**WNK4 (Probable serine/threonine-protein kinase WNK4), Arabidopsis thaliana**

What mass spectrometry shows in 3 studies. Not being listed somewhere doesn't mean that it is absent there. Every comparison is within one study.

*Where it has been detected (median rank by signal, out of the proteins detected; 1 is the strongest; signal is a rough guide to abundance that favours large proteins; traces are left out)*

* root: no. 2400 of 7300 (2 studies, 1300 to 3600)

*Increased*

* nitrogen starvation vs control with nitrogen, in atg5 knockout [Arabidopsis thaliana plants]: 3.4× (n=4)
* nitrogen starvation vs control with nitrogen, in atg7 knockout [Arabidopsis thaliana plants]: 3.6× (n=4)
* nitrogen starvation vs control with nitrogen, in atg8 nine-gene mutant [Arabidopsis thaliana plants]: 3× (n=4)